== Bos taurus Serpin A3-5 (SERPINA3-5) ==

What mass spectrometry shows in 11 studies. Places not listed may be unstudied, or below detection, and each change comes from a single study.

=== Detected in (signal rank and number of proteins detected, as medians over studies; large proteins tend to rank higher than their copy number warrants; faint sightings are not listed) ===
* blood plasma  #40 of 220 (2 studies, 12 to 69)
* submandibular gland  #220 of 3100 (1 study)
* blood serum  #150 of 400 (1 study)
* 8-12 cell embryo  #470 of 1600 (1 study)
* embryo  #770 of 1700 (1 study)
* skeletal muscle  #640 of 940 (1 study)
* sperm  #1100 of 2500 (1 study)
* arcuate nucleus  #1500 of 4300 (1 study)
* 4-6 cell embryo  #1100 of 1600 (1 study)

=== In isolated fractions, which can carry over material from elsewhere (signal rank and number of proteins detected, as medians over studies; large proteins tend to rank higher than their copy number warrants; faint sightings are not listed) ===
* blood serum, filter-retained particles  #22 of 1100 (1 study)
* milk, extracellular vesicles  #90 of 490 (1 study)